CAALFM_C100270WA – Ty3 transposon capsid-like protein domain-containing protein, Candida albicans

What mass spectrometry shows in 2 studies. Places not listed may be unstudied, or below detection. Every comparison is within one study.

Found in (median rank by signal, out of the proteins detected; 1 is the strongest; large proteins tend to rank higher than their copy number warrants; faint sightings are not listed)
• cultured cells; no. 3000 of 4300 (1 study)

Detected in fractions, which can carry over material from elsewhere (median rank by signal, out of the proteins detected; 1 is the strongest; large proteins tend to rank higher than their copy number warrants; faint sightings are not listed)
• biofilm, extracellular vesicles; no. 74 of 400 (1 study)

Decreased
• Candida albicans cells | 60 min copper stress vs before copper, wild type | 2.2× (n=2)